Title: Tyrosine-protein kinase Fgr (FGR), Homo sapiens

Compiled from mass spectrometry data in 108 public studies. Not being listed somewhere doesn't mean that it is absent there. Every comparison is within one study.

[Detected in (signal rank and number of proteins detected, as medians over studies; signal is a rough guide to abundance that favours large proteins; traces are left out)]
- blood neutrophils [no. 290 of 3500 (10 studies, middle half 260 to 370)]
- Burkitt lymphoma tumor [no. 340 of 4900 (1 study)]
- neutrophils [no. 370 of 3100 (4 studies, 220 to 700)]
- monocytes (Homo sapiens with Zika virus) [no. 520 of 2800 (1 study)]
- intermediate monocytes [no. 820 of 4100 (1 study)]
- temporal lobe [no. 790 of 3800 (1 study)]
- low-density neutrophils [no. 790 of 3200 (1 study)]
- vertebra bone marrow [no. 1100 of 5400 (1 study)]
- pelvis [no. 1100 of 5400 (1 study)]
- bronchoalveolar lavage fluid [no. 1100 of 4600 (1 study)]
- monocyte-derived macrophages [no. 1100 of 3900 (10 studies, middle half 620 to 1200)]
- iPSC-derived neural stem cells (Homo sapiens with Dengue virus) [no. 680 of 1500 (1 study)]
- peripheral blood mononuclear cells [no. 1400 of 5900 (5 studies, 1000 to 2200)]
- vertebra [no. 1400 of 5700 (1 study)]
- iPSC-derived neural stem cells [no. 750 of 1500 (1 study)]
- pelvis bone marrow [no. 1500 of 5500 (1 study)]
- gingival crevicular fluid (Homo sapiens with microbial community) [no. 980 of 2500 (1 study)]
- monocytes [no. 1100 of 2900 (4 studies, 480 to 1400)]
- leukocytes [no. 610 of 880 (1 study)]
- peripheral blood AML blasts [no. 1600 of 5500 (1 study)]
- occipital cortex [no. 1400 of 3800 (1 study)]
- iPSC-derived neural stem cells (Homo sapiens with Zika virus) [no. 860 of 1500 (1 study)]
- macrophages [no. 1400 of 3600 (2 studies, 1300 to 1500)]
- skull [no. 1600 of 5100 (1 study)]
- drain fluid [no. 890 of 1500 (1 study)]
- uterine fluid [no. 1200 of 2400 (1 study)]
- NB4 cells [no. 1500 of 3800 (1 study)]
- monocyte-derived dendritic cells [no. 1100 of 2100 (1 study)]
- surgical drain fluid [no. 1000 of 1700 (1 study)]
- monocyte-derived mature dendritic cells [no. 1500 of 3900 (1 study)]
- mature monocyte-derived dendritic cells [no. 1500 of 3800 (1 study)]
- chronic lymphocytic leukemia cells [no. 1600 of 3800 (3 studies, 1500 to 1700)]
- bone marrow plasma cells [no. 2100 of 5900 (1 study)]
- appendix [no. 1200 of 2000 (1 study)]
- parietal cortex [no. 1700 of 3700 (1 study)]
- mature monocyte-derived dendritic cells (Homo sapiens with human herpesvirus 1) [no. 1800 of 3800 (1 study)]
- mature monocyte-derived dendritic cells (Homo sapiens with human herpesvirus 2) [no. 1800 of 3800 (1 study)]
- cerebellum [no. 1800 of 3900 (1 study)]
- iPSC-derived macrophages [no. 1700 of 3400 (2 studies, 1600 to 1800)]
- monocyte-derived mature dendritic cells (Homo sapiens with Human alphaherpesvirus 1) [no. 1800 of 3900 (1 study)]
- THP-1 macrophages (Homo sapiens with Vaccinia virus) [no. 2500 of 7200 (1 study)]
- monocyte-derived mature dendritic cells (Homo sapiens with Human alphaherpesvirus 2) [no. 1900 of 3900 (1 study)]
- tonsil [no. 1400 of 2200 (1 study)]
- frontal cortex [no. 1800 of 3700 (1 study)]
- AML blasts [no. 2400 of 5800 (2 studies, 1600 to 3200)]
- melanoma [no. 3000 of 7300 (1 study)]
- peripheral blood leukemia cells [no. 2600 of 5600 (3 studies, 1900 to 2900)]
- circulating osteoprogenitor cells [no. 1900 of 2900 (1 study)]
- tumor-associated macrophages [no. 2500 of 4700 (2 studies, 1100 to 3800)]
- THP-1 macrophages [no. 2600 of 5200 (6 studies, 540 to 3700)]
- blood [no. 2200 of 3400 (1 study)]
- heart left ventricle [no. 2800 of 5500 (1 study)]
- pleura [no. 2900 of 5500 (1 study)]
- lung [no. 3500 of 7300 (4 studies, 1400 to 5000)]
- brain [no. 2500 of 3800 (1 study)]
- iPSC-derived microglia [no. 3400 of 6700 (2 studies, 2500 to 4400)]
- acute myeloid leukemia cells [no. 2800 of 4300 (1 study)]
- AML cells [no. 3600 of 6000 (1 study)]
- mobilized peripheral blood CD34+ cells [no. 4400 of 8300 (1 study)]
- lung tumor [no. 4000 of 6800 (2 studies, 3200 to 4900)]
- CD4+CCR6- T cells [no. 3500 of 5000 (1 study)]
- liver metastasis [no. 4200 of 7000 (1 study)]
- microglia [no. 4600 of 7200 (1 study)]
- metastatic pancreatic ductal adenocarcinoma tumor [no. 4600 of 7000 (1 study)]
- pancreatic tumor [no. 4900 of 7600 (1 study)]
- head and neck squamous cell carcinoma tumor [no. 5800 of 9200 (1 study)]
- leukemic stem/progenitor cells [no. 5400 of 7800 (1 study)]
- colorectal tumor [no. 6400 of 10000 (1 study)]

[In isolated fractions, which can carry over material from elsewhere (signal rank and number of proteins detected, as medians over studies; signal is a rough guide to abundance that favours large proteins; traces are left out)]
- saliva, extracellular vesicles [no. 210 of 1100 (1 study)]

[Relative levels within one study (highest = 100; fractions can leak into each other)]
- Kupffer cells 100
- COG-LL-356h cells 100, CCRF-SB cells 73, DND-41 cells 72, HPB-ALL cells 70, down to MHH-CALL-3 cells 2

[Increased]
- 7 days storage vs immediate processing, citrate tube, in large extracellular vesicles isolated from blood plasma of healthy adults: quantified only in Citrate 7 d (n=3)
- doxycycline-induced EWSR1-FLI1 knockdown vs untreated, in human CHLA-10 Ewing sarcoma cells with doxycycline-inducible EWSR1-FLI1 shRNA: 1.9-fold (n=3)
- M2a vs M1 polarization, both in 2D culture, in human macrophages cultured on type I collagen: 2.5-fold (n=2)
- CAF-induced MDSC vs immature dendritic cells, in monocyte-derived myeloid cells from healthy human blood donors: 2-fold (n=3)
- IFN-γ (48 h) vs no IFN-γ, both with negative control siRNA, in human NCI-H1944 lung adenocarcinoma cells: 1.3-fold (n=3)
- rosiglitazone vs DMSO (4 days), in in vitro differentiated human SGBS adipocytes: 2-fold (n=4)
- 10 µM TBBPS vs DMSO (4 days), in in vitro differentiated human SGBS adipocytes: 1.5-fold (n=4)
- 10 µM TCBPS vs DMSO (4 days), in in vitro differentiated human SGBS adipocytes: 1.6-fold (n=4)
- rosiglitazone vs DMSO (8 days), in in vitro differentiated human SGBS adipocytes: 3.3-fold (n=3); this study has 2 more such comparisons
- doxycycline-induced EWSR1-FLI1 knockdown vs untreated, in human SK-ES-1 Ewing sarcoma cells with doxycycline-inducible EWSR1-FLI1 shRNA: 1.6-fold (n=3)
- periprosthetic joint infection vs non-infectious arthroplasty failure, in sonicate fluid from arthroplasty components removed at revision surgery from people: 10-fold (n=24)
- PMA-differentiated M0 macrophages vs undifferentiated THP-1 monocytes, in PMA-differentiated human THP-1 macrophages vs human THP-1 cells: 2.2-fold (n=3)
- prostratin vs untreated, in human U1 promonocytic cells latently infected with HIV-1: 2-fold (n=3)
- DON vs untreated, in human U1 promonocytic cells latently infected with HIV-1: 2-fold (n=3)
- DON plus prostratin vs untreated, in human U1 promonocytic cells latently infected with HIV-1: 2.2-fold (n=3)

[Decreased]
- EBV infection (4 days) vs uninfected, in primary B cells isolated from human peripheral blood and cultured: 1.8-fold (n=3)
- EBV infection (7 days) vs uninfected, in primary B cells isolated from human peripheral blood and cultured: 2.5-fold (n=3)
- EBV infection (14 days) vs uninfected, in primary B cells isolated from human peripheral blood and cultured: 3.6-fold (n=3)
- EBV infection (28 days) vs uninfected, in primary B cells isolated from human peripheral blood and cultured: 3.9-fold (n=3)
- 24 h after BCR stimulation vs before stimulation, in primary chronic lymphocytic leukemia B cells from peripheral blood of patients, cultured ex vivo: 1.5-fold (n=6)
- 48 h after BCR stimulation vs before stimulation, in primary chronic lymphocytic leukemia B cells from peripheral blood of patients, cultured ex vivo: 1.9-fold (n=6)
- 96 h after BCR stimulation vs before stimulation, in primary chronic lymphocytic leukemia B cells from peripheral blood of patients, cultured ex vivo: 4.8-fold (n=6)
- IFNγ plus LPS (48 h) vs untreated, in macrophages differentiated from human induced pluripotent stem cells: 1.9-fold (n=3)
- M2a (M-CSF, then IL-4 and IL-13) vs M1 (GM-CSF, then LPS and IFN-γ), in primary human monocyte-derived macrophages differentiated in vitro from blood CD14+ monocytes: 2.3-fold (n=4)
- M2c (M-CSF, then IL-10) vs M1 (GM-CSF, then LPS and IFN-γ), in primary human monocyte-derived macrophages differentiated in vitro from blood CD14+ monocytes: 3.8-fold (n=4)
- primary ciliary dyskinesia vs cystic fibrosis before therapy, in sputum of adults and adolescents: 2.9-fold (n=29)
- ELX/TEZ/IVA treatment vs baseline before treatment, in sputum of people with cystic fibrosis: 1.8-fold (n=23)
- Sertoli cell only syndrome vs obstructive azoospermia with normal spermatogenesis, in formalin-fixed paraffin-embedded testis biopsies from men with azoospermia: 11-fold (n=9)
- reconditioning with whole blood vs decellularized, in tissue-engineered human veins: 1.5-fold (n=15)

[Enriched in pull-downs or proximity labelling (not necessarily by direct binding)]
- galectin-9 IP vs isotype IgG IP, in anti-galectin-9 immunoprecipitates from human monocyte-derived dendritic cells vs anti-IgG isotype control immunoprecipitates from human monocyte-derived dendritic cells: quantified only in Gal9 IP (n=3)
- XO44 probe vs no-probe vehicle, in XO44 probe pull-downs from human MV4-11 cells: 4.9-fold (n=2)
- XO44 probe vs no probe, in XO44 probe pull-downs from human MV4-11 cells: quantified only in Probe only (n=2)
- 1 µM XO44 probe vs no probe (DMSO only), in XO44 probe pull-downs from human MV4-11 cells: quantified only in Probe only (n=2)

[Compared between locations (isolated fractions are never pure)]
- immune-enriched vs tumor-enriched cellular neighborhood, in archival FFPE triple-negative breast cancer tissue, laser-microdissected cellular neighborhoods: quantified only in immune-enriched (n=4)
- membrane/organelle fraction vs cytosol, resting cells, in Homo sapiens CD4+ T cells: 2.9-fold higher (n=3)
- low-density vs normal-density neutrophils, both from G-CSF-treated donors, in Homo sapiens: 4.3-fold lower (n=6)
- low-density vs normal-density neutrophils, both after surgery, in Homo sapiens: 2.6-fold lower (n=4)
- monocytes vs CD8+ T cells, in Homo sapiens: quantified only in Monocytes (n=4)

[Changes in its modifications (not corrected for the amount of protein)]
- Y34 phosphotyrosine (P09769): CRP-XL (10 µg/ml, 5 min) vs resting, in washed blood platelets from healthy adult volunteers: 2-fold lower (n=5)
- Y412 tyrosine phosphorylation (P09769): CSK inhibitor (15 min) vs DMSO, in human DOHH2 B-cell lymphoma cells: 2.5-fold higher (n=3)